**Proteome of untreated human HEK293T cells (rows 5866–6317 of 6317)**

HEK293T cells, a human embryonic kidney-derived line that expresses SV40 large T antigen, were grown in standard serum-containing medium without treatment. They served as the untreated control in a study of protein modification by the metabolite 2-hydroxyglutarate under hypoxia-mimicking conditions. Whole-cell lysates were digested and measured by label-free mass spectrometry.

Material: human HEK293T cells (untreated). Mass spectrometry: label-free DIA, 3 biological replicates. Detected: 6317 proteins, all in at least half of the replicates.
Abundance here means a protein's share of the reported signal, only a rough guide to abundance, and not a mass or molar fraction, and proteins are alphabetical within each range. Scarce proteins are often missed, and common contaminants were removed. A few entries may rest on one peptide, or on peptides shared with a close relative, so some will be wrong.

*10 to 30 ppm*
Activin receptor type-1B (ACVR1B); Actin filament-associated protein 1 (AFAP1); AF4/FMR2 family member 4 (AFF4); Angiomotin-like protein 2 (AMOTL2); Amyloid beta precursor protein binding family B member 2 (APBB2); MICOS complex subunit MIC27 (APOOL); Rho GTPase-activating protein 27 (ARHGAP27); Rho GTPase-activating protein 5 (ARHGAP5); Rho guanine nucleotide exchange factor 26 (ARHGEF26); Rho guanine nucleotide exchange factor 6 (ARHGEF6); ADP-ribosylation factor-like protein 6 (ARL6); Aryl hydrocarbon receptor nuclear translocator (ARNT); BAG family molecular chaperone regulator 4 (BAG4); Breast cancer type 2 susceptibility protein (BRCA2); Caspase activity and apoptosis inhibitor 1 (CAAP1); Guided entry of tail-anchored proteins factor CAMLG (CAMLG); Cdc42 effector protein 3 (CDC42EP3); Homeobox protein CDX-2 (CDX2); Centrosome-associated protein 350 (CEP350); Cbp/p300-interacting transactivator 2 (CITED2); H(+)/Cl(-) exchange transporter 5 (CLCN5); C-Maf-inducing protein (CMIP).
Collagen alpha-1(XIX) chain (COL19A1); COMM domain-containing protein 7 (COMMD7); Chondroitin sulfate proteoglycan 4 (CSPG4); CUE domain-containing protein 2 (CUEDC2); mRNA-decapping enzyme 1B (DCP1B); Putative ATP-dependent DNA helicase DDX12 (DDX12P); Diacylglycerol kinase eta (DGKH); Diacylglycerol kinase zeta (DGKZ); Deoxyribonuclease-1-like 1 (DNASE1L1); Dynein light chain Tctex-type 3 (DYNLT3); EGF-like repeat and discoidin I-like domain-containing protein 3 (EDIL3); Eukaryotic translation initiation factor 4E-binding protein 2 (EIF4EBP2); Ectonucleotide pyrophosphatase/phosphodiesterase family member 1 (ENPP1); ERBB receptor feedback inhibitor 1 (ERRFI1); Protein FAM200C (FAM200C); Protein FAM53C (FAM53C); Filamin-binding LIM protein 1 (FBLIM1); Forkhead box protein O3 (FOXO3); Granule associated Rac and RHOG effector protein 1 (GARRE1); GRIP and coiled-coil domain-containing protein 1 (GCC1); 5-taurinomethyluridine-[tRNA] synthase subunit GTPB3, mitochondrial (GTPBP3); HAUS augmin-like complex subunit 3 (HAUS3).
DNA-binding protein inhibitor ID-3 (ID3); Immunoglobulin superfamily member 8 (IGSF8); SOSS complex subunit C (INIP); Integral membrane protein 2C (ITM2C); Protein Jade-1 (JADE1); Importin subunit alpha-6 (KPNA5); LanC-like protein 2 (LANCL2); Protein LBH (LBH); Galectin-related protein (LGALSL); Leucine-rich repeat-containing protein 14 (LRRC14); E3 ubiquitin-protein ligase MARCHF6 (MARCHF6); Protein Mis18-alpha (MIS18A); Myeloid leukemia factor 1 (MLF1); Nuclear receptor subfamily 2 group F member 6 (NR2F6); NTF2-related export protein 1 (NXT1); OTU domain-containing protein 4 (OTUD4); PAXIP1-associated glutamate-rich protein 1 (PAGR1); Pre-B-cell leukemia transcription factor 2 (PBX2); Propionyl-CoA carboxylase alpha chain, mitochondrial (PCCA); All trans-polyprenyl-diphosphate synthase PDSS1 (PDSS1); Type 1 phosphatidylinositol 4,5-bisphosphate 4-phosphatase (PIP4P1); cAMP-dependent protein kinase inhibitor gamma (PKIG).
Paraneoplastic antigen Ma1 (PNMA1); Protein phosphatase 1 regulatory subunit 12C (PPP1R12C); Neurabin-2 (PPP1R9B); Serine/threonine-protein phosphatase 2A 56 kDa regulatory subunit alpha isoform (PPP2R5A); Paxillin (PXN); Rab GTPase-activating protein 1-like (RABGAP1L); Rab5 GDP/GTP exchange factor (RABGEF1); Roquin-1 (RC3H1); Transcription factor RelB (RELB); Large ribosomal subunit protein eL37 (RPL37); Ras-responsive element-binding protein 1 (RREB1); AP-4 complex accessory subunit RUSC1 (RUSC1); RING1 and YY1-binding protein (RYBP); Protein Smaug homolog 2 (SAMD4B); Secernin-2 (SCRN2); E3 ubiquitin-protein ligase SH3RF1 (SH3RF1); Signal-induced proliferation-associated 1-like protein 3 (SIPA1L3); Sodium-dependent phosphate transporter 2 (SLC20A2); Mitochondrial outer membrane protein SLC25A46 (SLC25A46); Sulfiredoxin-1 (SRXN1); Stimulator of interferon genes protein (STING1); Serine/threonine-protein kinase 38 (STK38).
Syntaxin-3 (STX3); SUZ RNA-binding domain-containing (SZRD1); TGF-beta-activated kinase 1 and MAP3K7-binding protein 2 (TAB2); TBC1 domain family member 1 (TBC1D1); Terminal nucleotidyltransferase 4A (TENT4A); TIMELESS-interacting protein (TIPIN); E3 ubiquitin-protein ligase TM129 (TMEM129); TNFAIP3-interacting protein 1 (TNIP1); Trinucleotide repeat-containing gene 18 protein (TNRC18); Target of EGR1 protein 1 (TOE1); Tryptophan 5-hydroxylase 1 (TPH1); Trafficking protein particle complex subunit 9 (TRAPPC9); Tastin (TROAP); Serine/threonine-protein kinase ULK3 (ULK3); Ubiquinol-cytochrome c reductase complex assembly factor 1 (UQCC1); Ubiquitin carboxyl-terminal hydrolase 38 (USP38); Protein YIPF3 (YIPF3); Zinc finger and BTB domain-containing protein 40 (ZBTB40); Zinc finger CCHC domain-containing protein 9 (ZCCHC9); Palmitoyltransferase ZDHHC5 (ZDHHC5); E3 ubiquitin-protein ligase ZFP91 (ZFP91); Zinc finger protein 616 (ZNF616).
Zinc finger protein 646 (ZNF646); Zinc finger protein 777 (ZNF777); Zinc finger protein 830 (ZNF830).

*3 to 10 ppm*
Uncharacterized protein (A0A1B0GVF1); Tyrosine-protein kinase ABL2 (ABL2); Adrenocortical dysplasia protein homolog (ACD); AP-5 complex subunit beta-1 (AP5B1); Arf-GAP with Rho-GAP domain, ANK repeat and PH domain-containing protein 3 (ARAP3); Cotranscriptional regulator ARB2A (ARB2A); Rho guanine nucleotide exchange factor 10 (ARHGEF10); LisH domain-containing protein ARMC9 (ARMC9); Breast carcinoma-amplified sequence 4 (BCAS4); Transcription factor TFIIIB component B'' homolog (BDP1).
Biogenesis of lysosome-related organelles complex 1 subunit 5 (BLOC1S5); Biorientation of chromosomes in cell division protein 1-like 1 (BOD1L1); Fanconi anemia group J protein (BRIP1); Mitotic checkpoint serine/threonine-protein kinase BUB1 (BUB1); UPF0711 protein C18orf21 (C18orf21); Bombesin receptor-activated protein C6orf89 (C6orf89); Uncharacterized protein C9orf40 (C9orf40); CDK2-associated and cullin domain-containing protein 1 (CACUL1); Calpain-7 (CAPN7); E3 SUMO-protein ligase CBX4 (CBX4).
Coiled-coil domain-containing protein 8 (CCDC8); Cerebral cavernous malformations 2 protein (CCM2); CD63 antigen (CD63); Anaphase-promoting complex subunit CDC26 (CDC26); Cell division cycle-associated protein 3 (CDCA3); Cell division cycle-associated protein 4 (CDCA4); Cyclin-dependent kinase 16 (CDK16); Centromere protein H (CENPH); Centromere protein T (CENPT); Ceramide synthase 6 (CERS6).
Cilia- and flagella-associated protein 298 (CFAP298); Cingulin (CGN); Choline dehydrogenase, mitochondrial (CHDH); Protein capicua homolog (CIC); Cip1-interacting zinc finger protein (CIZ1); CAP-Gly domain-containing linker protein 1 (CLIP1); Centriolin (CNTRL); Collagen alpha-1(IV) chain (COL4A1); Procollagen galactosyltransferase 2 (COLGALT2); COMM domain-containing protein 4 (COMMD4).
Cytochrome c oxidase assembly protein COX19 (COX19); Carboxypeptidase E (CPE); Complexin-1 (CPLX1); Cysteine-rich motor neuron 1 protein (CRIM1); CREB-regulated transcription coactivator 3 (CRTC3); Casein kinase I isoform gamma-3 (CSNK1G3); Cytochrome b5 reductase 4 (CYB5R4); Cytohesin-3 (CYTH3); Diacylglycerol lipase-beta (DAGLB); DDB1- and CUL4-associated factor 5 (DCAF5).
m7GpppN-mRNA hydrolase (DCP2); C-myc promoter-binding protein (DENND4A); Derlin-3 (DERL3); DNA fragmentation factor subunit beta (DFFB); Putative pre-mRNA-splicing factor ATP-dependent RNA helicase DHX32 (DHX32); Protein diaphanous homolog 3 (DIAPH3); Divergent protein kinase domain 1A (DIPK1A); Sister chromatid cohesion protein DCC1 (DSCC1); Transcription factor E2F6 (E2F6); Endonuclease/exonuclease/phosphatase family domain-containing protein 1 (EEPD1).
EGF-containing fibulin-like extracellular matrix protein 1 (EFEMP1); EH domain-containing protein 3 (EHD3); RNA helicase (EIF4A1); ETS-related transcription factor Elf-2 (ELF2); Elongator complex protein 5 (ELP5); DNA excision repair protein ERCC-8 (ERCC8); N-acetyltransferase ESCO2 (ESCO2); ETS translocation variant 3 (ETV3); Exonuclease 1 (EXO1); Protein FAM193A (FAM193A).
Protein FAM210B, mitochondrial (FAM210B); Protocadherin Fat 1 (FAT1); F-box only protein 38 (FBXO38); FHF complex subunit HOOK-interacting protein 1B (FHIP1B); Polyphosphoinositide phosphatase (FIG4); Choline/ethanolamine transporter FLVCR1 (FLVCR1); Forkhead box protein P4 (FOXP4); Transcription factor GATA-4 (GATA4/GATA6); GRB10-interacting GYF protein 1 (GIGYF1); Beta-galactosidase-1-like protein 2 (GLB1L2).
Golgi membrane protein 1 (GOLM1); G patch domain-containing protein 1 (GPATCH1); G patch domain-containing protein 3 (GPATCH3); Integral membrane protein GPR180 (GPR180); G-protein coupled receptor family C group 5 member C (GPRC5C); GTP-binding protein 2 (GTPBP2); E3 ubiquitin-protein ligase HACE1 (HACE1); Protein HEG homolog 1 (HEG1); Probable E3 ubiquitin-protein ligase HERC1 (HERC1); Probable E3 ubiquitin-protein ligase HERC4 (HERC4).
HLA class I histocompatibility antigen, alpha chain E (HLA-E); Non-histone chromosomal protein HMG-14 (HMGN1); Non-histone chromosomal protein HMG-17 (HMGN2); High mobility group nucleosome-binding domain-containing protein 4 (HMGN4); Heparan-sulfate 6-O-sulfotransferase 2 (HS6ST2); Iron-sulfur cluster co-chaperone protein HscB (HSCB); Heat shock protein HSP 90-alpha A2 (HSP90AA2P); Little elongation complex subunit 2 (ICE2); Intraflagellar transport protein 122 homolog (IFT122); Insulin-like growth factor-binding protein 7 (IGFBP7).
Inhibitor of nuclear factor kappa-B kinase subunit beta (IKBKB); Inhibitor of growth protein 1 (ING1); Inositol polyphosphate 1-phosphatase (INPP1); Inositol polyphosphate-5-phosphatase A (INPP5A); Integrator complex subunit 12 (INTS12); KICSTOR complex protein ITFG2 (ITFG2); Integral membrane protein 2B (ITM2B); Protein jagunal homolog 1 (JAGN1); Junctional adhesion molecule C (JAM3); KAT8 regulatory NSL complex subunit 3 (KANSL3).
BTB/POZ domain-containing protein KCTD17 (KCTD17); Protein TALPID3 (KIAA0586); Putative monooxygenase p33MONOX (KIAA1191); Uncharacterized protein KIAA1671 (KIAA1671); Kinesin-like protein KIF13B (KIF13B); Kinesin-like protein KIF14 (KIF14); Kinesin-like protein KIF1C (KIF1C); Krueppel-like factor 10 (KLF10); Krueppel-like factor 4 (KLF4); Serine beta-lactamase-like protein LACTB, mitochondrial (LACTB).
Ligand-dependent corepressor (LCOR); LIM and calponin homology domains-containing protein 1 (LIMCH1); G-protein coupled receptor-associated protein LMBRD2 (LMBRD2); Ligand of Numb protein X 2 (LNX2); Lysophosphatidylcholine acyltransferase 2 (LPCAT2); Leucine-rich repeat-containing protein 58 (LRRC58); E3 ubiquitin-protein ligase LRSAM1 (LRSAM1); Latent-transforming growth factor beta-binding protein 3 (LTBP3); Mastermind-like protein 1 (MAML1); Mitogen-activated protein kinase kinase kinase 2 (MAP3K2).
Mitogen-activated protein kinase 7 (MAPK7); Non-specific serine/threonine protein kinase (MARK3); MBT domain-containing protein 1 (MBTD1); Mediator of RNA polymerase II transcription subunit 17 (MED17); Mediator of RNA polymerase II transcription subunit 26 (MED26); Mediator of RNA polymerase II transcription subunit 31 (MED31); Histidine protein methyltransferase 1 homolog (METTL18); Alpha-1,3-mannosyl-glycoprotein 4-beta-N-acetylglucosaminyltransferase B (MGAT4B); E3 ubiquitin-protein ligase MGRN1 (MGRN1); [F-actin]-monooxygenase MICAL1 (MICAL1).
Mitotic deacetylase-associated SANT domain protein (MIDEAS); Migration and invasion-inhibitory protein (MIIP); Ubiquitin carboxyl-terminal hydrolase MINDY-3 (MINDY3); Probable ubiquitin carboxyl-terminal hydrolase MINDY-4 (MINDY4); E3 ubiquitin-protein ligase makorin-1 (MKRN1); Vacuolar fusion protein MON1 homolog B (MON1B); MORC family CW-type zinc finger protein 4 (MORC4); Male-specific lethal 3 homolog (MSL3); Metallothionein-2 (MT2A); Metal-response element-binding transcription factor 2 (MTF2).
Mitochondrial fission regulator 2 (MTFR2); Methylenetetrahydrofolate reductase (NADPH) (MTHFR); Phosphatidylinositol-3,5-bisphosphate 3-phosphatase MTMR6 (MTMR6); Myotubularin-related protein 9 (MTMR9); Peptide chain release factor 1, mitochondrial (MTRF1); Multivesicular body subunit 12B (MVB12B); NEDD4-binding protein 2 (N4BP2); N-alpha-acetyltransferase 38, NatC auxiliary subunit (NAA38); Protein NEDD1 (NEDD1); Neurofibromin (NF1).
NF-kappa-B inhibitor epsilon (NFKBIE); Non-homologous end-joining factor 1 (NHEJ1); Nocturnin (NOCT); Nucleolar MIF4G domain-containing protein 1 (NOM1); GATOR1 complex protein NPRL3 (NPRL3); Glucocorticoid receptor (NR3C1); Neurexophilin-4 (NXPH4); Metalloendopeptidase OMA1, mitochondrial (OMA1); Optineurin (OPTN); OTU domain-containing protein 3 (OTUD3).
Paladin (PALD1); Pantothenate kinase 2, mitochondrial (PANK2); Protein mono-ADP-ribosyltransferase PARP12 (PARP12); Polycomb group RING finger protein 5 (PCGF5); Paternally-expressed gene 3 protein (PEG3); Peroxisomal membrane protein PEX13 (PEX13); Phosphatidylinositol 4,5-bisphosphate 3-kinase catalytic subunit alpha isoform (PIK3CA); Group XIIA secretory phospholipase A2 (PLA2G12A); 1-phosphatidylinositol 4,5-bisphosphate phosphodiesterase delta-3 (PLCD3); Pleckstrin homology domain-containing family F member 2 (PLEKHF2).
Phospholipid scramblase 1 (PLSCR1); Podocalyxin-like protein 2 (PODXL2); Pogo transposable element with KRAB domain (POGK); Polymerase delta-interacting protein 3 (POLDIP3); DNA-directed RNA polymerase II subunit RPB11-b1 (POLR2J2/POLR2J3); Protein O-linked-mannose beta-1,2-N-acetylglucosaminyltransferase 1 (POMGNT1); Serine/threonine-protein phosphatase 2A regulatory subunit B'' subunit beta (PPP2R3B); Calcineurin subunit B type 1 (PPP3R1); Protein phosphatase PTC7 homolog (PPTC7); PR domain zinc finger protein 10 (PRDM10).
Presenilin-2 (PSEN2); Receptor-type tyrosine-protein phosphatase S (PTPRS); Pseudouridylate synthase PUS7L (PUS7L); R3H domain-containing protein 2 (R3HDM2); Ras-related protein Rab-24 (RAB24); Guanine nucleotide exchange factor for Rab-3A (RAB3IL1); Retinoic acid-induced protein 1 (RAI1); RB1-inducible coiled-coil protein 1 (RB1CC1); RNA-binding protein 45 (RBM45); Rabenosyn-5 (RBSN).
ATP-dependent DNA helicase Q5 (RECQL5); Putative rhophilin-2-like protein RHPN2P1 (RHPN2P1/RHPN2); Regulator of MON1-CCZ1 complex (RMC1); E3 ubiquitin-protein ligase RNF10 (RNF10); E3 ubiquitin-protein ligase RNF31 (RNF31); Inactive tyrosine-protein kinase transmembrane receptor ROR1 (ROR1); Ribosomal protein eL22-like (RPL22L1); RNA pseudouridylate synthase domain-containing protein 1 (RPUSD1); Pseudouridylate synthase RPUSD4, mitochondrial (RPUSD4); Ribosomal RNA processing protein 36 homolog (RRP36).
Rhotekin (RTKN); Retrotransposon Gag-like protein 6 (RTL6); Protein S100-A3 (S100A3); Sterile alpha motif domain-containing protein 9 (SAMD9); Histone deacetylase complex subunit SAP130 (SAP130); Store-operated calcium entry-associated regulatory factor (SARAF); Protein salvador homolog 1 (SAV1); Glia-derived nexin (SERPINE2); Sestrin-3 (SESN3); Histone-lysine N-methyltransferase SETD1A (SETD1A).
Histone-lysine N-methyltransferase SETD2 (SETD2); SAGA-associated factor 29 (SGF29); Protein Shroom1 (SHROOM1); Suppressor of IKBKE 1 (SIKE1); Homeobox protein SIX4 (SIX4); SKA complex subunit 1 (SKA1); SLAM family member 9 (SLAMF9); Mitochondrial 2-oxodicarboxylate carrier (SLC25A21); Solute carrier family 49 member 4 (SLC49A4); Y+L amino acid transporter 2 (SLC7A6).
Nonsense-mediated mRNA decay factor SMG7 (SMG7); Smoothelin (SMTN); Synaptosomal-associated protein 47 (SNAP47); Suppressor of cytokine signaling 7 (SOCS7); Vinexin (SORBS3); Son of sevenless homolog 1 (SOS1); Transcription factor Sp2 (SP2); Spermatogenesis-associated serine-rich protein 2 (SPATS2); Protein spire homolog 1 (SPIRE1); Steroid receptor RNA activator 1 (SRA1).
Protein phosphatase Slingshot homolog 3 (SSH3); Supervillin (SVIL); Nesprin-1 (SYNE1); Synergin gamma (SYNRG); Transport and Golgi organization protein 6 homolog (TANGO6); Carabin (TBC1D10C); TBC1 domain family member 9 (TBC1D9); AP-4 complex accessory subunit Tepsin (TEPSIN); Testis-expressed protein 36 (TEX36); THO complex subunit 7 (THOC7).
Mitochondrial import inner membrane translocase subunit Tim21 (TIMM21); Transducin-like enhancer protein 1 (TLE1); TATA element modulatory factor (TMF1); Tumor necrosis factor receptor superfamily member 10B (TNFRSF10B); Tumor necrosis factor receptor superfamily member 12A (TNFRSF12A); Quinone oxidoreductase PIG3 (TP53I3); Taperin (TPRN); tRNA (uracil-5-)-methyltransferase homolog B (TRMT2B); Hamartin (TSC1); Tetraspanin-3 (TSPAN3).
Tetratricopeptide repeat protein 17 (TTC17); TELO2-interacting protein 2 (TTI2); Thioredoxin reductase 3 (TXNRD3); Ubiquitin-conjugating enzyme E2 Q1 (UBE2Q1); Ubiquitin-conjugating enzyme E2 R2 (UBE2R2); BRCA1-A complex subunit RAP80 (UIMC1); Ubiquinol-cytochrome c reductase complex assembly factor 4 (UQCC4); Ubiquitin carboxyl-terminal hydrolase 3 (USP3); Ubiquitin carboxyl-terminal hydrolase 30 (USP30); Ubiquitin carboxyl-terminal hydrolase 43 (USP43).
Transcription cofactor vestigial-like protein 4 (VGLL4); Vacuolar protein sorting-associated protein 26C (VPS26C); WD repeat and coiled-coil-containing protein (WDCP); GATOR2 complex protein WDR24 (WDR24); WD repeat-containing protein 7 (WDR7); WD repeat domain-containing protein 83 (WDR83); WAS/WASL-interacting protein family member 3 (WIPF3); Protein yippee-like 5 (YPEL5); Zinc finger and BTB domain-containing protein 2 (ZBTB2); Zinc finger and BTB domain-containing protein 7A (ZBTB7A).
Zinc finger C2HC domain-containing protein 1A (ZC2HC1A); Palmitoyltransferase ZDHHC18 (ZDHHC18); Zinc finger E-box-binding homeobox 1 (ZEB1); Zinc finger E-box-binding homeobox 2 (ZEB2); mRNA decay activator protein ZFP36L1 (ZFP36L1); Zinc finger protein 64 (ZFP64); Zinc finger protein OZF (ZNF146); Zinc finger protein 24 (ZNF24); Zinc finger protein 354C (ZNF354C); Zinc finger protein 384 (ZNF384).
Zinc finger protein 574 (ZNF574); Zinc finger protein 627 (ZNF627); Zinc finger protein 773 (ZNF773); Zinc finger and SCAN domain-containing protein 18 (ZSCAN18); Zinc finger and SCAN domain-containing protein 25 (ZSCAN25).

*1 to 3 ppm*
Phospholipase ABHD3 (ABHD3); Centromere protein M (CENPM); Centrosome-associated protein CEP250 (CEP250); Centrosomal protein of 290 kDa (CEP290); Centrosomal protein of 97 kDa (CEP97); Cilia- and flagella-associated protein 410 (CFAP410); H(+)/Cl(-) exchange transporter 7 (CLCN7); Clusterin (CLU); DnaJ homolog subfamily C member 12 (DNAJC12); ETS domain-containing transcription factor ERF (ERF).
Glutamate-rich protein 5 (ERICH5); F-box only protein 17 (FBXO17); Forkhead box protein C2 (FOXC2); Neuromodulin (GAP43); Hydroxyacyl-thioester dehydratase type 2, mitochondrial (HTD2); KAT8 regulatory NSL complex subunit 1 (KANSL1); Purine nucleoside phosphorylase LACC1 (LACC1); Ligand-dependent nuclear receptor-interacting factor 1 (LRIF1); Ninjurin-1 (NINJ1); Overexpressed in colon carcinoma 1 protein (OCC1).
E3 ubiquitin-protein ligase pellino homolog 2 (PELI2); Phagosome assembly factor 1 (PHAF1); Polyhomeotic-like protein 3 (PHC3); PHD finger protein 21A (PHF21A); Tyrosine-protein phosphatase non-receptor type 6 (PTPN6); E3 ubiquitin-protein ligase RNF168 (RNF168); Runt-related transcription factor 1 (RUNX1); DNA-binding protein SATB2 (SATB2); Beta-sarcoglycan (SGCB); Shugoshin 1 (SGO1).
Sodium/myo-inositol cotransporter (SLC5A3); Probable RNA polymerase II nuclear localization protein SLC7A6OS (SLC7A6OS); Sodium/hydrogen exchanger 1 (SLC9A1); Serine racemase (SRR); Serine/threonine-protein kinase 17B (STK17B); TRAF2 and NCK-interacting protein kinase (TNIK); Tetraspanin-7 (TSPAN7); Ubiquitin carboxyl-terminal hydrolase 32 (USP32); WD repeat-containing protein 19 (WDR19); Neurotrophin receptor-interacting factor homolog (ZNF274).
Zinc finger protein 3 (ZNF3); Zinc finger and SCAN domain-containing protein 20 (ZSCAN20).

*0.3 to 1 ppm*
Endothelial transcription factor GATA-2 (GATA2/GATA3).

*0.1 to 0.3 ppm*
AN1-type zinc finger protein 6 (ZFAND6).